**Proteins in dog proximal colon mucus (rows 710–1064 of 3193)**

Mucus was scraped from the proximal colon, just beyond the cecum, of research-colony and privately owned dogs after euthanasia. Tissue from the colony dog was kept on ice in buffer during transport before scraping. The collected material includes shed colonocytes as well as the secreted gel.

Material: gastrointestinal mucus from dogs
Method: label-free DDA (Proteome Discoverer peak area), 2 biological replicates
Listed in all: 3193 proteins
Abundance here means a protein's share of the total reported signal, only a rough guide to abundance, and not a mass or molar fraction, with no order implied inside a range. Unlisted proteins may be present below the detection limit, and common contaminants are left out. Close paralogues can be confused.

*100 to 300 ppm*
A0A5F4BUH3, Uncharacterized protein
A0A5F4D4E1, Uncharacterized protein
A0A5F4D5I3, Ig-like domain-containing protein
A0A5F4D5X0, Uncharacterized protein
A0A5F4DGD5, Ig-like domain-containing protein
ACAA1, Acetyl-CoA acyltransferase 1
ACLY, ATP-citrate synthase
ANXA5, Annexin
ANXA6, Annexin
AP1M2, AP-1 complex subunit mu-2
ARF6, ADP ribosylation factor 6
ARL6IP5, PRA1 family protein
ARL8B, ADP ribosylation factor like GTPase 8B
ARPC5L, Actin-related protein 2/3 complex subunit 5
ASAH1, N-acylsphingosine amidohydrolase 1
ATP2B1, Calcium-transporting ATPase
C1H9orf64, Queuosine salvage protein
CA7, Carbonic anhydrase
CAMK2D, Calcium/calmodulin dependent protein kinase II delta
CAMK2G, Calcium/calmodulin dependent protein kinase II gamma
CAND1, Cullin associated and neddylation dissociated 1
CAPN13, Calpain 13
CAPN2, Calpain 2
CAPNS1, Calpain small subunit 1
CASP4, Uncharacterized protein
CAST, Calpastatin
CAT, Catalase
CBLIF, Cobalamin-binding intrinsic factor
CCT3, T-complex protein 1 subunit gamma
CHCHD3, MICOS complex subunit
CIAPIN1, Cytokine induced apoptosis inhibitor 1
CLTA, Clathrin light chain
COPG1, Coatomer subunit gamma
COPZ1, Coatomer subunit zeta
COX7A2L, Cytochrome c oxidase subunit 7A2 like
CPNE2, Copine 2
CPNE3, Copine 3
CTSA, Carboxypeptidase
CYC1, Cytochrome c1
DARS1, Aspartyl-tRNA synthetase
DDX17, DEAD-box helicase 17
DDX39A, DExD-box helicase 39A
DDX39B, Spliceosome RNA helicase DDX39B
DDX5, Uncharacterized protein
DGAT1, O-acyltransferase
ECHDC2, Enoyl-CoA hydratase domain containing 2
EHHADH, Enoyl-CoA hydratase and 3-hydroxyacyl CoA dehydrogenase
EIF4A3, Eukaryotic translation initiation factor 4A3
EIF6, Eukaryotic translation initiation factor 6
ENPEP, Aminopeptidase
ENPP3, Ectonucleotide pyrophosphatase/phosphodiesterase 3
ENTPD5, Ectonucleoside triphosphate diphosphohydrolase 5 (inactive)
EPS8L2, EPS8 like 2
EPS8L3, EPS8 like 3
ETFDH, Electron transfer flavoprotein-ubiquinone oxidoreductase
F1PX34, Polypeptide N-acetylgalactosaminyltransferase
FAAH, Fatty acid amide hydrolase
FAH, Fumarylacetoacetase
FAM71F1, Family with sequence similarity 71 member F1
FASN, Fatty acid synthase
FGA, Fibrinogen alpha chain
FIS1, Mitochondrial fission 1 protein
FLNA, Filamin A
FTH1, Ferritin
GANAB, Glucosidase II alpha subunit
GGT1, Uncharacterized protein
GHITM, Growth hormone inducible transmembrane protein
GMFB, Glia maturation factor
GNA13, G protein subunit alpha 13
GNAI3, G protein subunit alpha i3
GNPNAT1, Glucosamine 6-phosphate N-acetyltransferase
GSTK1, Glutathione S-transferase kappa
GUSB, Beta-glucuronidase
HMGCL, 3-hydroxy-3-methylglutaryl-CoA lyase
HNRNPH3, Heterogeneous nuclear ribonucleoprotein H3
HNRNPR, Heterogeneous nuclear ribonucleoprotein R
HSD17B12, Hydroxysteroid 17-beta dehydrogenase 12
HYOU1, Hypoxia up-regulated 1
IDH3A, Isocitrate dehydrogenase
IDH3B, Isocitrate dehydrogenase
ITGB1, Integrin beta
J9NVM0, L-lactate dehydrogenase
KNG1, Kininogen 1
KPNB1, Karyopherin subunit beta 1
LACTB2, Lactamase beta 2
LASP1, LIM and SH3 protein 1
LGALS9, Galectin
LMNB1, Lamin B1
LOC479912, Uncharacterized protein
LPCAT3, Lysophosphatidylcholine acyltransferase 3
LRRC59, Leucine rich repeat containing 59
MAT2A, S-adenosylmethionine synthase
MAT2B, Methionine adenosyltransferase 2 subunit beta
ME1, Malic enzyme
MIEN1, Migration and invasion enhancer 1
MPP1, 55 kDa erythrocyte membrane protein
MYO6, Myosin VI
NCOA5, Nuclear receptor coactivator 5
NDUFA13, NADH:ubiquinone oxidoreductase subunit A13
NDUFA5, Uncharacterized protein
NDUFA9, NADH:ubiquinone oxidoreductase subunit A9
NIPSNAP2, Nipsnap homolog 2
NPM1, Uncharacterized protein
NUDT5, Nudix hydrolase 5
OSTF1, Osteoclast stimulating factor 1
OTUB1, OTU deubiquitinase, ubiquitin aldehyde binding 1
OXCT1, Succinyl-CoA:3-ketoacid-coenzyme A transferase
PABPC1, Polyadenylate-binding protein
PABPC4, Polyadenylate-binding protein
PAICS, AIRC domain-containing protein
PCBD1, Pterin-4 alpha-carbinolamine dehydratase 1
PCK2, Phosphoenolpyruvate carboxykinase 2, mitochondrial
PDAP1, PDGFA associated protein 1
PGLS, 6-phosphogluconolactonase
PGM1, Phosphoglucomutase 1
PITPNA, Phosphatidylinositol transfer protein alpha
PPA2, Uncharacterized protein
PPP2R1B, Protein phosphatase 2 scaffold subunit Abeta
PREP, Prolyl endopeptidase
PRKCSH, Protein kinase C substrate 80K-H
PSAP, Prosaposin
PSMA3, Proteasome subunit alpha type
PSMB10, Proteasome subunit beta
PSMB2, Proteasome subunit beta
PSMC3, AAA domain-containing protein
PSMD11, Proteasome 26S subunit, non-ATPase 11
PTGR2, Uncharacterized protein
RAC2, Rac family small GTPase 2
RALB, RAS like proto-oncogene B
RBKS, Ribokinase
RETNLB, Uncharacterized protein
RIN2, Ras and Rab interactor 2
RNH1, Ribonuclease/angiogenin inhibitor 1
RPIA, Uncharacterized protein
RPL10, Ribosomal_L16 domain-containing protein
RPL3, Uncharacterized protein
RPL35A, Ribosomal protein L35a
RPS11, 40S ribosomal protein S11
RPS13, Ribosomal protein S13
RPS6KA3, Non-specific serine/threonine protein kinase
S100A14, S100 calcium binding protein A14
SEC13, SEC13 homolog, nuclear pore and COPII coat complex component
SEC23A, Protein transport protein SEC23
SEC23B, Protein transport protein SEC23
SHMT1, Serine hydroxymethyltransferase
SLC25A13, Solute carrier family 25 member 13
SNRPD3, Small nuclear ribonucleoprotein Sm D3
SRSF2, Serine and arginine rich splicing factor 2
SSR4, Signal sequence receptor subunit 4
STIP1, Stress induced phosphoprotein 1
STT3A, Dolichyl-diphosphooligosaccharide--protein glycosyltransferase subunit STT3A
SUCLG1, Succinate--CoA ligase
SYNCRIP, Synaptotagmin binding cytoplasmic RNA interacting protein
TCP1, T-complex 1
TFG, Trafficking from ER to golgi regulator
TM9SF2, Transmembrane 9 superfamily member
TMED9, Transmembrane p24 trafficking protein 9
TMOD2, Tropomodulin 2
TPT1, Tumor protein, translationally-controlled 1
UGGT1, UDP-glucose glycoprotein glucosyltransferase 1
UGP2, UTP--glucose-1-phosphate uridylyltransferase
USP5, Ubiquitin carboxyl-terminal hydrolase
VAPA, VAMP associated protein A
VAPB, VAMP associated protein B and C
VASP, Vasodilator-stimulated phosphoprotein
VAT1, Vesicle amine transport 1
VPS26A, VPS26, retromer complex component A
VPS35, Vacuolar protein sorting-associated protein 35
WARS1, Tryptophanyl-tRNA synthetase
XPNPEP1, X-prolyl aminopeptidase 1

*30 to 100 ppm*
A0A5F4C494, MICOS complex subunit
A0A5F4C7B0, Uncharacterized protein
A0A5F4D7M2, Dolichyl-diphosphooligosaccharide--protein glycosyltransferase subunit DAD1
A0A5F4DKR3, Sm domain-containing protein
ABCC3, ATP binding cassette subfamily C member 3
ACAD9, Acyl-CoA dehydrogenase family member 9
ACOX1, Acyl-coenzyme A oxidase
ACSL4, Acyl-CoA synthetase long chain family member 4
AIMP1, Aminoacyl tRNA synthetase complex interacting multifunctional protein 1
AKR1B1, Uncharacterized protein
ALDH18A1, Delta-1-pyrroline-5-carboxylate synthase
ALDH3A2, Aldehyde dehydrogenase 3 family member A2
ALDH4A1, Multifunctional fusion protein
ALDH7A1, Aldehyde dehydrogenase 7 family member A1
ALDOB, Fructose-bisphosphate aldolase
AP1M1, AP-1 complex subunit mu-1
AP1S1, AP complex subunit sigma
AP2A2, AP-2 complex subunit alpha
APPL2, Adaptor protein, phosphotyrosine interacting with PH domain and leucine zipper 2
ARFIP1, ADP ribosylation factor interacting protein 1
ARHGDIB, Rho GDP dissociation inhibitor beta
ATIC, 5-aminoimidazole-4-carboxamide ribonucleotide formyltransferase/IMP cyclohydrolase
ATP6V1B2, Vacuolar proton pump subunit B
B3GNT3, Hexosyltransferase
BCAT2, Branched-chain-amino-acid aminotransferase
BDH1, 3-hydroxybutyrate dehydrogenase 1
CAB39, Calcium binding protein 39
CDC37, Cell division cycle 37
CFH, Uncharacterized protein
CHMP4B, Charged multivesicular body protein 4B
CHMP4C, Charged multivesicular body protein 4C
CMAS, Cytidine monophosphate N-acetylneuraminic acid synthetase
CNPY2, Saposin B-type domain-containing protein
CORO2A, Coronin
CPNE6, Copine 6
CRK, CRK proto-oncogene, adaptor protein
CSNK2A1, Protein kinase domain-containing protein
CTSC, Dipeptidyl peptidase 1
CTSD, Cathepsin D
CYFIP1, Cytoplasmic FMR1-interacting protein
CYP3A26, Uncharacterized protein
DBNL, Drebrin like
DDTL, D-dopachrome tautomerase like
DDX1, DEAD-box helicase 1
DDX3X, DEAD-box helicase 3 X-linked
DHRS7, Dehydrogenase/reductase 7
DHX29, ATP-dependent RNA helicase DHX29
E2R7F3, Uncharacterized protein
EIF3A, Eukaryotic translation initiation factor 3 subunit A
EIF3B, Eukaryotic translation initiation factor 3 subunit B
EIF4G1, Eukaryotic translation initiation factor 4 gamma 1
EPRS1, Glutamyl-prolyl-tRNA synthetase
EPS8, Epidermal growth factor receptor pathway substrate 8
ERP44, Endoplasmic reticulum protein 44
ESRP1, Epithelial splicing regulatory protein 1
F1PNJ5, ZnF_CDGSH domain-containing protein
FABP3, Fatty acid binding protein 3
FAU, 40S ribosomal protein S30
FBP1, Fructose-bisphosphatase 1
FETUB, Fetuin B
FGB, Fibrinogen beta chain
FGG, Fibrinogen gamma chain
G3BP1, G3BP stress granule assembly factor 1
GGH, Folate gamma-glutamyl hydrolase
GLRX3, Glutaredoxin 3
GMPPB, GDP-mannose pyrophosphorylase B
GNAO1, G protein subunit alpha o1
GNAQ, Guanine nucleotide-binding protein G(q) subunit alpha
GNPDA1, Glucosamine-6-phosphate isomerase
GOLM1, Golgi membrane protein 1
GOLPH3, Golgi phosphoprotein 3
GPX2, Glutathione peroxidase
GUK1, Guanylate kinase 1
HDAC2, Histone deacetylase 2
HDLBP, High density lipoprotein binding protein
HEPH, Hephaestin
HINT1, HIT domain-containing protein
HINT2, Histidine triad nucleotide binding protein 2
HNRNPUL2, Uncharacterized protein
HSD11B2, Hydroxysteroid 11-beta dehydrogenase 2
HSD17B4, Hydroxysteroid 17-beta dehydrogenase 4
HYI, Hydroxypyruvate isomerase (putative)
IL18, Interleukin-18
ILF2, Interleukin enhancer binding factor 2
ILVBL, IlvB acetolactate synthase like
J9P0D4, Ig-like domain-containing protein
KARS1, Lysine--tRNA ligase
KIF13B, Kinesin family member 13B
KIF5B, Kinesin-like protein
KLC4, Kinesin light chain
LAMP1, Lysosomal associated membrane protein 1
LDHD, Lactate dehydrogenase D
LLGL2, LLGL scribble cell polarity complex component 2
LOC100685620, Alpha-1-acid glycoprotein
LOC477508, Uncharacterized protein
LOC477556, Uncharacterized protein
LOC478196, Peptidase S1 domain-containing protein
LUM, Lumican
LZIC, Leucine zipper and CTNNBIP1 domain containing
MPC2, Mitochondrial pyruvate carrier
MPDU1, Mannose-P-dolichol utilization defect 1 protein
MYO1E, Myosin IE
MYO1F, Myosin IF
NAPRT, Nicotinate phosphoribosyltransferase
NCKAP1, NCK associated protein 1
NCSTN, Ncstrn_small domain-containing protein
ND5, NADH-ubiquinone oxidoreductase chain 5
NDUFAB1, Acyl carrier protein
NDUFB3, NADH:ubiquinone oxidoreductase subunit B3
NDUFB4, NADH:ubiquinone oxidoreductase subunit B4
NDUFB7, NADH:ubiquinone oxidoreductase subunit B7
NDUFC2, NADH dehydrogenase [ubiquinone] 1 subunit C2
NDUFS4, NADH dehydrogenase [ubiquinone] iron-sulfur protein 4, mitochondrial
NDUFS8, NADH:ubiquinone oxidoreductase core subunit S8
NDUFV1, NADH dehydrogenase [ubiquinone] flavoprotein 1, mitochondrial
NIPSNAP3B, Nipsnap homolog 3B
NONO, Non-POU domain containing octamer binding
NUCB2, Nucleobindin 2
OXSR1, Oxidative stress responsive kinase 1
PA2G4, Proliferation-associated 2G4
PAFAH1B1, Platelet-activating factor acetylhydrolase IB subunit alpha
PAK2, Non-specific serine/threonine protein kinase
PCMT1, Protein-L-isoaspartate (D-aspartate) O-methyltransferase
PDCD10, Programmed cell death 10
PEPD, Peptidase D
PGRMC1, Progesterone receptor membrane component 1
POF1B, POF1B actin binding protein
PPID, Peptidylprolyl isomerase D
PRKACB, Protein kinase cAMP-activated catalytic subunit beta
PRKAG2, Protein kinase AMP-activated non-catalytic subunit gamma 2
PSMB5, Proteasome subunit beta
PSMC2, Proteasome 26S subunit, ATPase 2
PSMD13, Proteasome 26S subunit, non-ATPase 13
PSMD3, Proteasome 26S subunit, non-ATPase 3
RAB6A, RAB6A, member RAS oncogene family
RAMP2, Uncharacterized protein
RANBP1, RAN binding protein 1
RARS1, Arginyl-tRNA synthetase
RASGRF1, Ras protein specific guanine nucleotide releasing factor 1
RBBP4, RB binding protein 4, chromatin remodeling factor
RBBP7, RB binding protein 7, chromatin remodeling factor
RBM12, RNA binding motif protein 12
RBM47, RNA-binding protein 47
RCN2, Reticulocalbin 2
RPL13A, 60S ribosomal protein L13a
RPL19, Ribosomal protein L19
RPL24, Ribosomal protein L24
RPL26, KOW domain-containing protein
RPS10, S10_plectin domain-containing protein
RPS27L, 40S ribosomal protein S27
RPS3A, 40S ribosomal protein S3a
RTN3, Reticulon
SAMM50, SAMM50 sorting and assembly machinery component
SAR1A, Secretion associated Ras related GTPase 1A
SAR1B, Secretion associated Ras related GTPase 1B
SEC22B, SEC22 homolog B, vesicle trafficking protein (gene/pseudogene)
SEC24C, SEC24 homolog C, COPII coat complex component
SEPTIN2, Septin 2
SEPTIN7, Septin 7
SERPINB10, Serpin family B member 10
SHOC2, SHOC2 leucine rich repeat scaffold protein
SLC16A1, Solute carrier family 16 member 1
SMDT1, Single-pass membrane protein with aspartate rich tail 1
SND1, Staphylococcal nuclease domain-containing protein
SNRPD1, Small nuclear ribonucleoprotein Sm D1
SNX2, Sorting nexin 2
SPCS3, Signal peptidase complex subunit 3
SRP68, Signal recognition particle subunit SRP68
SRSF1, Serine and arginine rich splicing factor 1
STARD10, StAR related lipid transfer domain containing 10
STAT1, Signal transducer and activator of transcription
STRAP, Serine/threonine kinase receptor associated protein
SUGCT, Succinyl-CoA:glutarate-CoA transferase
TM9SF3, Transmembrane 9 superfamily member
TMED7, GOLD domain-containing protein
TMX1, Thioredoxin related transmembrane protein 1
TOMM40, Translocase of outer mitochondrial membrane 40
TRIM7, Tripartite motif containing 7
TXNIP, Thioredoxin interacting protein
U2AF2, U2 snRNP auxiliary factor large subunit
UAP1, UDP-N-acetylglucosamine pyrophosphorylase 1
UQCRFS1, Cytochrome b-c1 complex subunit Rieske, mitochondrial
USO1, USO1 vesicle transport factor
USP14, Ubiquitin carboxyl-terminal hydrolase
VPS29, Vacuolar protein sorting-associated protein 29